## Rv2237A Conserved protein in Mycobacterium tuberculosis

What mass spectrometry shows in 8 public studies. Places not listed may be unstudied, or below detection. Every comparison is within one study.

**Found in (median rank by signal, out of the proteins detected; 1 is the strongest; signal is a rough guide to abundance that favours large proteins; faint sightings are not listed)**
* cultured cells  no. 410 of 2100 (7 studies, 190 to 1400)

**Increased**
* acid stress pH 4.5 vs pH 6.5 [culture filtrate of Mycobacterium tuberculosis clinical isolate S169 cultures]: 5.4× (n=3)

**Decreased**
* corramycin (0.125x MIC, 5 d) vs DMSO [Mycobacterium tuberculosis H37Ra cells grown in 7H9 medium with OADC]: 2.5× (n=4)